cheW (Chemotaxis protein CheW), Helicobacter pylori [O25152]

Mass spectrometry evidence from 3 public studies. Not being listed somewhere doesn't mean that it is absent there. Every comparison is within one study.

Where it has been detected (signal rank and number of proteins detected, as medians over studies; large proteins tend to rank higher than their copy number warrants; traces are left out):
* cultured cells	#360 of 1100 (3 studies, 310 to 1000)

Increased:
* trypsin shaving vs no trypsin, 20 min, unfixed cells, in shaving supernatant of live Helicobacter pylori strain J99 cells: 1.6× (n=4)
* trypsin shaving vs no trypsin, 30 min, unfixed cells, in shaving supernatant of live Helicobacter pylori strain J99 cells: 2.5× (n=4)
* luteolin (32 ug/ml, 24 h) vs DMSO, in Helicobacter pylori ATCC 43504 cultures: 1.8× (n=3)